## Interaction partners of GFP-tagged KDM2B lacking the leucine-rich repeat domain versus full-length KDM2B in human K562 nuclear extracts

KDM2B joins the PRC1.1 Polycomb complex through its C-terminal leucine-rich repeat (LRR) region. K562 leukemia cells stably expressed GFP-tagged KDM2B with or without this region, at near-endogenous levels. Anti-GFP pull-downs from nuclear extracts of the two lines were compared.

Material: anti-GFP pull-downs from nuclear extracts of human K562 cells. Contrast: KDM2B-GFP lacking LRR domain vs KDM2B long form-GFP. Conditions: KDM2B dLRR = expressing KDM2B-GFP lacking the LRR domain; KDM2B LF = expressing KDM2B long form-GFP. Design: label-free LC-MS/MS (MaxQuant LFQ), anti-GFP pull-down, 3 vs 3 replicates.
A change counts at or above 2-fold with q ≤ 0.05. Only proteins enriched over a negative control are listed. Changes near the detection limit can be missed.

Of 435 proteins tested, 5 were higher and 39 lower in “KDM2B dLRR” than in “KDM2B LF”.

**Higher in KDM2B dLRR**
- MYBBP1A Myb-binding protein 1A  2.2-fold
- LAS1L Ribosomal biogenesis protein LAS1L  2.2-fold
- HSPA8 Heat shock cognate 71 kDa protein  2.1-fold
- NOL9 Polynucleotide 5'-hydroxyl-kinase NOL9  2.1-fold
- WDR18 WD repeat-containing protein 18  2.1-fold

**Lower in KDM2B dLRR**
- USP7 Ubiquitin carboxyl-terminal hydrolase 7  110-fold
- POLR1A DNA-directed RNA polymerase I subunit RPA1  22-fold
- WDR36 WD repeat-containing protein 36  13-fold
- WDR3 WD repeat-containing protein 3  10-fold
- TRIM27 Zinc finger protein RFP  9.6-fold
- UTP18 U3 small nucleolar RNA-associated protein 18 homolog  8.4-fold
- PWP2 Periodic tryptophan protein 2 homolog  6.9-fold
- TBL3 Transducin beta-like protein 3  6.8-fold
- UBTF Nucleolar transcription factor 1  4.8-fold
- BRPF1 Peregrin  4.6-fold
- SKP1 S-phase kinase-associated protein 1  4.1-fold
- TCOF1 Treacle protein  3.7-fold
- SPOUT1 28S rRNA (uridine-N(3))-methyltransferase  3.4-fold
- SRRM2 Serine/arginine repetitive matrix protein 2  3.3-fold
- CWC22 Pre-mRNA-splicing factor CWC22 homolog  3-fold
- NAT10 RNA cytidine acetyltransferase  2.9-fold
- LEO1 RNA polymerase-associated protein LEO1  2.9-fold
- PDCD11 Protein RRP5 homolog  2.9-fold
- CTR9 RNA polymerase-associated protein CTR9 homolog  2.7-fold
- PAF1 RNA polymerase II-associated factor 1 homolog  2.6-fold
- CHD1 Chromodomain-helicase-DNA-binding protein 1  2.6-fold
- CDC73 Parafibromin  2.6-fold
- HEATR1 HEAT repeat-containing protein 1  2.4-fold
- WDR75 WD repeat-containing protein 75  2.4-fold
- SRRM1 Serine/arginine repetitive matrix protein 1  2.4-fold
- UTP4 U3 small nucleolar RNA-associated protein 4 homolog  2.1-fold
- WDR43 WD repeat-containing protein 43  2-fold
- MLLT1 Protein ENL  2-fold
- SRSF7 Serine/arginine-rich splicing factor 7  2-fold

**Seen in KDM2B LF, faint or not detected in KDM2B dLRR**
- BCOR BCL-6 corepressor  3/3 replicates
- BCORL1 BCL-6 corepressor-like protein 1  3/3 replicates
- PCGF1 Polycomb group RING finger protein 1  3/3 replicates
- RING1 E3 ubiquitin-protein ligase RING1  3/3 replicates
- RNF2 E3 ubiquitin-protein ligase RING2  3/3 replicates
- MED12 Mediator of RNA polymerase II transcription subunit 12  3/3 replicates
- POLR1B DNA-directed RNA polymerase I subunit RPA2  3/3 replicates
- MED1 Mediator of RNA polymerase II transcription subunit 1  3/3 replicates
- RYBP RING1 and YY1-binding protein  3/3 replicates
- MED14 Mediator of RNA polymerase II transcription subunit 14  3/3 replicates

Without the LRR region, PCGF1, RING1, RNF2 (RING1B), RYBP, BCOR and BCORL1 were not detected, and USP7 and TRIM27 fell sharply. This places both enzymes in PRC1.1 rather than on KDM2B alone. Several nucleolar ribosome-biogenesis factors and PAF1-complex proteins also decreased.